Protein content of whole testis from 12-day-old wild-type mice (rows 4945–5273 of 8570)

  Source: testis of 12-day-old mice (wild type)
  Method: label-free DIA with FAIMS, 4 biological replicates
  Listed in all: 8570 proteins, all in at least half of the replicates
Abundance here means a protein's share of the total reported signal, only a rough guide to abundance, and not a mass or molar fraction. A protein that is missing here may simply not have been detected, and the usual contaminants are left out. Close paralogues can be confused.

| Gene | Protein name | Amount (ppm) |
| --- | --- | --- |
| Zgpat | Zinc finger CCCH-type with G patch domain-containing protein | 16 |
| Tmem175 | Endosomal/lysosomal proton channel TMEM175 | 16 |
| Rbck1 | RanBP-type and C3HC4-type zinc finger-containing protein 1 | 16 |
| Q8K039 | Uncharacterized protein KIAA1143 homolog | 16 |
| Ssh2 | Protein phosphatase Slingshot homolog 2 | 16 |
| Map7d1 | MAP7 domain-containing protein 1 | 16 |
| Sdcbp | Syntenin-1 | 16 |
| Fibp | Acidic fibroblast growth factor intracellular-binding protein | 16 |
| Gfer | FAD-linked sulfhydryl oxidase ALR | 16 |
| Sco2 | Protein SCO2 homolog, mitochondrial | 16 |
| Fnbp4 | Formin-binding protein 4 | 16 |
| Ubqln4 | Ubiquilin-4 | 16 |
| Rft1 | Man(5)GlcNAc(2)-PP-dolichol translocation protein RFT1 | 16 |
| Cep72 | Centrosomal protein of 72 kDa | 16 |
| Anapc7 | Anaphase-promoting complex subunit 7 | 16 |
| Gtse1 | G2 and S phase-expressed protein 1 | 16 |
| Wars2 | Tryptophan--tRNA ligase, mitochondrial | 16 |
| Bak1 | Bcl-2 homologous antagonist/killer | 16 |
| Mocs3 | Adenylyltransferase and sulfurtransferase MOCS3 | 16 |
| Cenpc | Centromere protein C | 16 |
| Aebp1 | Adipocyte enhancer-binding protein 1 | 16 |
| Fdft1 | Squalene synthase | 16 |
| Ubl3 | Ubiquitin-like protein 3 | 16 |
| Xylb | Xylulose kinase | 16 |
| Ripk1 | Receptor-interacting serine/threonine-protein kinase 1 | 16 |
| Slc4a1 | Band 3 anion transport protein | 16 |
| Kiaa2013 | Uncharacterized protein KIAA2013 | 16 |
| Rybp | RING1 and YY1-binding protein | 16 |
| Pals1 | Protein PALS1 | 16 |
| Tom1l1 | TOM1-like protein 1 | 16 |
| Shcbp1 | SHC SH2 domain-binding protein 1 | 16 |
| Bdh2 | Dehydrogenase/reductase SDR family member 6 | 16 |
| Spast | Spastin | 16 |
| Rad18 | E3 ubiquitin-protein ligase RAD18 | 16 |
| Rufy1 | RUN and FYVE domain-containing protein 1 | 16 |
| Tinf2 | TERF1-interacting nuclear factor 2 | 16 |
| Igfbp7 | Insulin-like growth factor-binding protein 7 | 16 |
| Psme4 | Proteasome activator complex subunit 4 | 16 |
| Acacb | Acetyl-CoA carboxylase 2 | 16 |
| Pfkfb2 | 6-phosphofructo-2-kinase/fructose-2,6-bisphosphatase 2 | 16 |
| Mical1 | [F-actin]-monooxygenase MICAL1 | 16 |
| Frmpd1 | FERM and PDZ domain-containing protein 1 | 16 |
| Riok1 | Serine/threonine-protein kinase RIO1 | 16 |
| Pxmp4 | Peroxisomal membrane protein 4 | 16 |
| Phospho1 | Phosphoethanolamine/phosphocholine phosphatase | 16 |
| Selenop | Selenoprotein P | 16 |
| Ankzf1 | tRNA endonuclease ANKZF1 | 16 |
| Q6PIU9 | Uncharacterized protein FLJ45252 homolog | 15 |
| Rxra | Retinoic acid receptor RXR-alpha | 15 |
| Dcp2 | m7GpppN-mRNA hydrolase | 15 |
| Gml2 | Glycosylphosphatidylinositol anchored molecule like 2 | 15 |
| Pomp | Proteasome maturation protein | 15 |
| Bok | Bcl-2-related ovarian killer protein | 15 |
| Decr2 | Peroxisomal 2,4-dienoyl-CoA reductase [(3E)-enoyl-CoA-producing] | 15 |
| Aftph | Aftiphilin | 15 |
| Cfd | Complement factor D | 15 |
| Srcap | Snf2-related CREBBP activator protein | 15 |
| Brms1l | Breast cancer metastasis-suppressor 1-like protein | 15 |
| Lmf1 | Lipase maturation factor 1 | 15 |
| Lin28b | Protein lin-28 homolog B | 15 |
| Atp7a | Copper-transporting ATPase 1 | 15 |
| Fcgrt | IgG receptor FcRn large subunit p51 | 15 |
| Mark4 | MAP/microtubule affinity-regulating kinase 4 | 15 |
| Iscu | Iron-sulfur cluster assembly enzyme ISCU | 15 |
| Tmem245 | Transmembrane protein 245 | 15 |
| Eya3 | Protein phosphatase EYA3 | 15 |
| Dck | Deoxycytidine kinase | 15 |
| Ssr3 | Translocon-associated protein subunit gamma | 15 |
| Apcs | Serum amyloid P-component | 15 |
| Cenpf | Centromere protein F | 15 |
| Paxip1 | PAX-interacting protein 1 | 15 |
| Jup | Junction plakoglobin | 15 |
| Fbxo4 | F-box only protein 4 | 15 |
| Aurkb | Aurora kinase B | 15 |
| Q8VE95 | UPF0598 protein C8orf82 homolog | 15 |
| Lonrf3 | LON peptidase N-terminal domain and RING finger protein 3 | 15 |
| Lars2 | Probable leucine--tRNA ligase, mitochondrial | 15 |
| Rnf220 | E3 ubiquitin-protein ligase Rnf220 | 15 |
| Ttk | Dual specificity protein kinase TTK | 15 |
| Ocrl | Inositol polyphosphate 5-phosphatase OCRL | 15 |
| Ube2g1 | Ubiquitin-conjugating enzyme E2 G1 | 15 |
| Cic | Protein capicua homolog | 15 |
| Upp1 | Uridine phosphorylase 1 | 15 |
| Abcb7 | Iron-sulfur clusters transporter ABCB7, mitochondrial | 15 |
| Hgfac | Hepatocyte growth factor activator serine protease | 15 |
| Agap1 | Arf-GAP with GTPase, ANK repeat and PH domain-containing protein 1 | 15 |
| Ube2j1 | Ubiquitin-conjugating enzyme E2 J1 | 15 |
| Sorbs2 | Sorbin and SH3 domain-containing protein 2 | 15 |
| Brd8 | Bromodomain-containing protein 8 | 15 |
| Rbm12b1 | RNA-binding protein 12B-A | 15 |
| Eif1ad | Probable RNA-binding protein EIF1AD | 15 |
| Septin3 | Neuronal-specific septin-3 | 15 |
| Letmd1 | LETM1 domain-containing protein 1 | 15 |
| Epn3 | Epsin-3 | 15 |
| Bltp3b | Bridge-like lipid transfer protein family member 3B | 15 |
| Abcc1 | Multidrug resistance-associated protein 1 | 15 |
| Acot8 | Acyl-coenzyme A thioesterase 8 | 15 |
| Epg5 | Ectopic P granules protein 5 homolog | 15 |
| Ireb2 | Iron-responsive element-binding protein 2 | 15 |
| Kif15 | Kinesin-like protein KIF15 | 15 |
| Etfrf1 | Electron transfer flavoprotein regulatory factor 1 | 15 |
| Nsd2 | Histone-lysine N-methyltransferase NSD2 | 15 |
| Aifm2 | Ferroptosis suppressor protein 1 | 15 |
| Znf318 | Zinc finger protein 318 | 15 |
| Znf609 | Zinc finger protein 609 | 15 |
| Yeats4 | YEATS domain-containing protein 4 | 15 |
| Bloc1s3 | Biogenesis of lysosome-related organelles complex 1 subunit 3 | 15 |
| Setd6 | N-lysine methyltransferase SETD6 | 15 |
| Mrpl46 | Large ribosomal subunit protein mL46 | 15 |
| Cks1b | Cyclin-dependent kinases regulatory subunit 1 | 15 |
| Srgap3 | SLIT-ROBO Rho GTPase-activating protein 3 | 15 |
| Sike1 | Suppressor of IKBKE 1 | 15 |
| Bad | Bcl2-associated agonist of cell death | 15 |
| Birc2 | Baculoviral IAP repeat-containing protein 2 | 15 |
| Acta1 | Actin, alpha skeletal muscle | 15 |
| Dpy19l3 | Protein C-mannosyl-transferase DPY19L3 | 15 |
| Mrps2 | Small ribosomal subunit protein uS2m | 15 |
| Ubtd2 | Ubiquitin domain-containing protein 2 | 15 |
| Tars3 | Threonine--tRNA ligase 2, cytoplasmic | 15 |
| Ppip5k2 | Inositol hexakisphosphate and diphosphoinositol-pentakisphosphate kinase 2 | 15 |
| Mcts2 | Malignant T-cell-amplified sequence 2 | 15 |
| Smad3 | Mothers against decapentaplegic homolog 3 | 15 |
| Vps13d | Vacuolar protein sorting 13D | 15 |
| Ppp1r11 | E3 ubiquitin-protein ligase PPP1R11 | 15 |
| Shq1 | Protein SHQ1 homolog | 15 |
| Ptprg | Receptor-type tyrosine-protein phosphatase gamma | 15 |
| Tdrd12 | Putative ATP-dependent RNA helicase TDRD12 | 15 |
| Cisd3 | CDGSH iron-sulfur domain-containing protein 3, mitochondrial | 15 |
| Taf9 | Transcription initiation factor TFIID subunit 9 | 15 |
| Pmvk | Phosphomevalonate kinase | 15 |
| Prc1 | Protein regulator of cytokinesis 1 | 15 |
| Pon1 | Serum paraoxonase/arylesterase 1 | 15 |
| Tmem263 | Transmembrane protein 263 | 15 |
| Pop7 | Ribonuclease P protein subunit p20 | 15 |
| Hs2st1 | Heparan sulfate 2-O-sulfotransferase 1 | 15 |
| Cmbl | Carboxymethylenebutenolidase homolog | 15 |
| Endog | Endonuclease G, mitochondrial | 15 |
| Gab1 | GRB2-associated-binding protein 1 | 15 |
| Acap2 | Arf-GAP with coiled-coil, ANK repeat and PH domain-containing protein 2 | 15 |
| Rab7b | Ras-related protein Rab-7b | 15 |
| Commd4 | COMM domain-containing protein 4 | 15 |
| Tvp23b | Golgi apparatus membrane protein TVP23 homolog B | 15 |
| Arhgap12 | Rho GTPase-activating protein 12 | 15 |
| Arid2 | AT-rich interactive domain-containing protein 2 | 15 |
| Cyria | CYFIP-related Rac1 interactor A | 15 |
| Man2b2 | Epididymis-specific alpha-mannosidase | 15 |
| Plcb4 | 1-phosphatidylinositol 4,5-bisphosphate phosphodiesterase | 15 |
| Rnf31 | E3 ubiquitin-protein ligase RNF31 | 15 |
| Cdc27 | Cell division cycle protein 27 homolog | 15 |
| Guf1 | Translation factor Guf1, mitochondrial | 15 |
| Mpp1 | 55 kDa erythrocyte membrane protein | 15 |
| Fpgs | Folylpolyglutamate synthase, mitochondrial | 15 |
| Tbc1d12 | TBC1 domain family member 12 | 15 |
| Serinc1 | Serine incorporator 1 | 15 |
| Trim26 | Tripartite motif-containing protein 26 | 15 |
| Slc20a2 | Sodium-dependent phosphate transporter 2 | 15 |
| Cds2 | Phosphatidate cytidylyltransferase 2 | 15 |
| Gemin2 | Gem-associated protein 2 | 15 |
| Mrpl54 | Large ribosomal subunit protein mL54 | 15 |
| Ndufv3 | NADH dehydrogenase [ubiquinone] flavoprotein 3, mitochondrial | 15 |
| Psmg4 | Proteasome assembly chaperone 4 | 15 |
| Hebp2 | Heme-binding protein 2 | 15 |
| Hif1an | Hypoxia-inducible factor 1-alpha inhibitor | 15 |
| Cnnm3 | Metal transporter CNNM3 | 15 |
| Zc3hav1 | Zinc finger CCCH-type antiviral protein 1 | 15 |
| Commd8 | COMM domain-containing protein 8 | 15 |
| Cst9 | Cystatin-9 | 15 |
| Dop1a | Protein DOP1A | 15 |
| Smg8 | Nonsense-mediated mRNA decay factor SMG8 | 15 |
| Mical3 | [F-actin]-monooxygenase MICAL3 | 15 |
| Cfap300 | Cilia- and flagella-associated protein 300 | 15 |
| Adgrl2 | Adhesion G protein-coupled receptor L2 | 15 |
| Tmem87b | Transmembrane protein 87B | 15 |
| Dlgap5 | Disks large-associated protein 5 | 15 |
| Akr1b7 | Aldo-keto reductase family 1 member B7 | 15 |
| Specc1l | Cytospin-A | 15 |
| Wwox | WW domain-containing oxidoreductase | 14 |
| Kank1 | KN motif and ankyrin repeat domains 1 | 14 |
| Txndc16 | Thioredoxin domain-containing protein 16 | 14 |
| Atpaf1 | ATP synthase mitochondrial F1 complex assembly factor 1 | 14 |
| Ocln | Occludin | 14 |
| Pgghg | Protein-glucosylgalactosylhydroxylysine glucosidase | 14 |
| Tmem41b | Transmembrane protein 41B | 14 |
| Adgrl1 | Adhesion G protein-coupled receptor L1 | 14 |
| Pip5k1a | Phosphatidylinositol 4-phosphate 5-kinase type-1 alpha | 14 |
| Dazap1 | DAZ-associated protein 1 | 14 |
| Itih5 | Inter-alpha-trypsin inhibitor heavy chain H5 | 14 |
| Vps37b | Vacuolar protein sorting-associated protein 37B | 14 |
| Exoc3l1 | Exocyst complex component 3-like protein | 14 |
| Ecm1 | Extracellular matrix protein 1 | 14 |
| Lias | Lipoyl synthase, mitochondrial | 14 |
| Fads6 | Fatty acid desaturase 6 | 14 |
| Arid4a | AT-rich interactive domain-containing protein 4A | 14 |
| Rlig1 | RNA ligase 1 | 14 |
| Usf1 | Upstream stimulatory factor 1 | 14 |
| Fndc3b | Fibronectin type III domain-containing protein 3B | 14 |
| Mthfr | Methylenetetrahydrofolate reductase (NADPH) | 14 |
| Chd1 | Chromodomain-helicase-DNA-binding protein 1 | 14 |
| Brd7 | Bromodomain-containing protein 7 | 14 |
| Thtpa | Thiamine-triphosphatase | 14 |
| Defb19 | Beta-defensin 19 | 14 |
| Casp9 | Caspase-9 | 14 |
| Meig1 | Meiosis-expressed gene 1 protein | 14 |
| Nudt18 | 8-oxo-dGDP phosphatase NUDT18 | 14 |
| Rdh13 | Retinol dehydrogenase 13 | 14 |
| Sap30l | Histone deacetylase complex subunit SAP30L | 14 |
| Elp4 | Elongator complex protein 4 | 14 |
| Trip11 | Thyroid hormone receptor interactor 11 | 14 |
| Map1a | Microtubule-associated protein 1A | 14 |
| Med9 | Mediator of RNA polymerase II transcription subunit 9 | 14 |
| Med18 | Mediator of RNA polymerase II transcription subunit 18 | 14 |
| Rb1cc1 | RB1-inducible coiled-coil protein 1 | 14 |
| Sall4 | Sal-like protein 4 | 14 |
| Evi5l | Ecotropic viral integration site 5 like | 14 |
| Dohh | Deoxyhypusine hydroxylase | 14 |
| Smarcal1 | SWI/SNF-related matrix-associated actin-dependent regulator of chromatin subfamily A-like protein 1 | 14 |
| Akap11 | A kinase (PRKA) anchor protein 11 | 14 |
| Eng | Endoglin | 14 |
| Cox15 | Heme A synthase COX15 | 14 |
| Mrps10 | Small ribosomal subunit protein uS10m | 14 |
| Wdr6 | tRNA (34-2'-O)-methyltransferase regulator WDR6 | 14 |
| Slc30a7 | Zinc transporter 7 | 14 |
| Ift122 | Intraflagellar transport protein 122 homolog | 14 |
| Ccdc88a | Girdin | 14 |
| Gmpr2 | GMP reductase 2 | 14 |
| Maip1 | m-AAA protease-interacting protein 1, mitochondrial | 14 |
| Glmp | Glycosylated lysosomal membrane protein | 14 |
| Mrps31 | Small ribosomal subunit protein mS31 | 14 |
| Nanp | N-acylneuraminate-9-phosphatase | 14 |
| Brwd1 | Bromodomain and WD repeat-containing protein 1 | 14 |
| Serhl | Serine hydrolase-like protein | 14 |
| Krit1 | Krev interaction trapped protein 1 | 14 |
| Spint1 | Kunitz-type protease inhibitor 1 | 14 |
| Suco | SUN domain-containing ossification factor | 14 |
| Polr2j | DNA-directed RNA polymerase II subunit RPB11 | 14 |
| Txnrd2 | Thioredoxin reductase 2, mitochondrial | 14 |
| Aar2 | Protein AAR2 homolog | 14 |
| Abcd2 | ATP-binding cassette sub-family D member 2 | 14 |
| Plekha5 | Pleckstrin homology domain containing, family A member 5 | 14 |
| Nsmce3 | Non-structural maintenance of chromosomes element 3 homolog | 14 |
| Sema4b | Semaphorin-4B | 14 |
| Ttc21b | Tetratricopeptide repeat protein 21B | 14 |
| Nudt7 | Peroxisomal coenzyme A diphosphatase NUDT7 | 14 |
| Mageb16 | Melanoma-associated antigen B16 | 14 |
| Ubxn4 | UBX domain-containing protein 4 | 14 |
| Psmc3ip | Homologous-pairing protein 2 homolog | 14 |
| Xpo6 | Exportin-6 | 14 |
| Med15 | Mediator of RNA polymerase II transcription subunit 15 | 14 |
| Sardh | Sarcosine dehydrogenase, mitochondrial | 14 |
| Jtb | Protein JTB | 14 |
| Ccdc50 | Coiled-coil domain-containing protein 50 | 14 |
| Smarcad1 | SWI/SNF-related matrix-associated actin-dependent regulator of chromatin subfamily A containing DEAD/H box 1 | 14 |
| Pla2g4a | Cytosolic phospholipase A2 | 14 |
| Plcl2 | Inactive phospholipase C-like protein 2 | 14 |
| Axl | Tyrosine-protein kinase receptor UFO | 14 |
| Ezh2 | Histone-lysine N-methyltransferase EZH2 | 14 |
| Bptf | Bromodomain PHD finger transcription factor | 14 |
| Cdc37l1 | Hsp90 co-chaperone Cdc37-like 1 | 14 |
| Tex19.1 | Testis-expressed protein 19.1 | 14 |
| Emsy | BRCA2-interacting transcriptional repressor EMSY | 14 |
| Ankrd10 | Ankyrin repeat domain-containing protein 10 | 14 |
| Nrbf2 | Nuclear receptor-binding factor 2 | 14 |
| Tor1a | Torsin-1A | 14 |
| Ttc39c | Tetratricopeptide repeat protein 39C | 14 |
| Med29 | Mediator of RNA polymerase II transcription subunit 29 | 14 |
| Tbck | TBC domain-containing protein kinase-like protein | 14 |
| Lrrc42 | Leucine-rich repeat-containing protein 42 | 14 |
| Tk2 | Thymidine kinase 2, mitochondrial | 14 |
| Trank1 | TPR and ankyrin repeat-containing protein 1 | 14 |
| Dhx33 | ATP-dependent RNA helicase DHX33 | 14 |
| Gpld1 | Phosphatidylinositol-glycan-specific phospholipase D | 14 |
| Fthl17c | Ferritin | 14 |
| Sgf29 | SAGA-associated factor 29 | 14 |
| Ess2 | Splicing factor ESS-2 homolog | 14 |
| Otud5 | OTU domain-containing protein 5 | 14 |
| Abi2 | Abl interactor 2 | 14 |
| Sec14l1 | SEC14-like protein 1 | 14 |
| Rbm7 | RNA-binding protein 7 | 14 |
| Snx8 | Sorting nexin-8 | 14 |
| Taf15 | TAF15 RNA polymerase II, TATA box binding protein (TBP)-associated factor | 14 |
| Bud13 | BUD13 homolog | 14 |
| Mapkap1 | Target of rapamycin complex 2 subunit MAPKAP1 | 14 |
| Jarid2 | Protein Jumonji | 14 |
| Sdhaf1 | Succinate dehydrogenase assembly factor 1, mitochondrial | 14 |
| Prrc2b | Protein PRRC2B | 14 |
| Camlg | Guided entry of tail-anchored proteins factor CAMLG | 14 |
| Zmym4 | Zinc finger MYM-type protein 4 | 14 |
| Tmem106b | Transmembrane protein 106B | 14 |
| Katnb1 | Katanin p80 WD40 repeat-containing subunit B1 | 14 |
| Pde3a | cGMP-inhibited 3',5'-cyclic phosphodiesterase 3A | 14 |
| Yipf4 | Protein YIPF4 | 14 |
| Plekhf2 | Pleckstrin homology domain-containing family F member 2 | 14 |
| Rab27a | Ras-related protein Rab-27A | 14 |
| Chm | Rab proteins geranylgeranyltransferase component A 1 | 14 |
| Pts | 6-pyruvoyl tetrahydrobiopterin synthase | 14 |
| Marchf5 | E3 ubiquitin-protein ligase MARCHF5 | 14 |
| Otulin | Ubiquitin thioesterase otulin | 14 |
| Egfr | Epidermal growth factor receptor | 14 |
| Tmem177 | Transmembrane protein 177 | 14 |
| Rbmx2 | RNA-binding motif protein, X-linked 2 | 14 |
| Gab2 | GRB2-associated-binding protein 2 | 14 |
| Cst6 | Cystatin E/M | 14 |
| Wdr54 | WD repeat-containing protein 54 | 14 |
| Nat8f4 | N-acetyltransferase 8 (GCN5-related) family member 4 | 14 |
| Hlcs | Biotin--protein ligase | 14 |
| Tpd52 | Tumor protein D52 | 14 |
| Cyld | Ubiquitin carboxyl-terminal hydrolase CYLD | 14 |
| Tmem222 | Transmembrane protein 222 | 13 |
| Tyro3 | Tyrosine-protein kinase receptor TYRO3 | 13 |
| Plcg2 | 1-phosphatidylinositol 4,5-bisphosphate phosphodiesterase gamma-2 | 13 |
| Pou2f1 | POU domain, class 2, transcription factor 1 | 13 |
| Sertad4 | SERTA domain-containing protein 4 | 13 |
| Mtpap | Poly(A) RNA polymerase, mitochondrial | 13 |
| Ogfod1 | Prolyl 3-hydroxylase OGFOD1 | 13 |
| Tmem161a | Transmembrane protein 161A | 13 |
| Zhx2 | Zinc fingers and homeoboxes protein 2 | 13 |
| S100a4 | Protein S100-A4 | 13 |
| Tns2 | Tensin-2 | 13 |
| Rab28 | Ras-related protein Rab-28 | 13 |
| Rnaseh1 | Ribonuclease H1 | 13 |
| Pnpla7 | Patatin-like phospholipase domain-containing protein 7 | 13 |
| Casc3 | Protein CASC3 | 13 |
| Ppp6r2 | Serine/threonine-protein phosphatase 6 regulatory subunit 2 | 13 |
| Slc38a10 | Solute carrier family 38 member 10 | 13 |
| Glipr2 | Golgi-associated plant pathogenesis-related protein 1 | 13 |
| Thnsl2 | Threonine synthase-like 2 | 13 |
| Nom1 | Nucleolar MIF4G domain-containing protein 1 | 13 |
| Aph1a | Gamma-secretase subunit APH-1A | 13 |
| Ctnna3 | Catenin alpha-3 | 13 |